TSN, Translin in Gallus gallus [P79769]

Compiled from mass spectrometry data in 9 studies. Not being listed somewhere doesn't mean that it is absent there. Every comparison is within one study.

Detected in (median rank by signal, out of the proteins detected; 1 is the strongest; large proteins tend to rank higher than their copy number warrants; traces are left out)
- midbrain; rank 500 of 5800 (1 study)
- DT40 cells; rank 720 of 5100 (2 studies, 620 to 820)
- chondrogenic micromass culture; rank 930 of 5900 (1 study)
- DF-1 cells (Gallus gallus with Infectious bursal disease virus); rank 710 of 2900 (1 study)
- DF-1 cells; rank 710 of 2800 (1 study)
- brain; rank 1500 of 6300 (1 study)
- egg tooth; rank 850 of 1400 (1 study)
- liver; rank 1800 of 5300 (1 study)
- bursa of Fabricius (Gallus gallus with Reticuloendotheliosis virus); rank 3200 of 5600 (1 study)

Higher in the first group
- day 15 vs day 1 of chondrogenic culture — chondrogenic micromass cultures from chicken embryonic limb bud chondroprogenitor cells — 1.6x (n=3)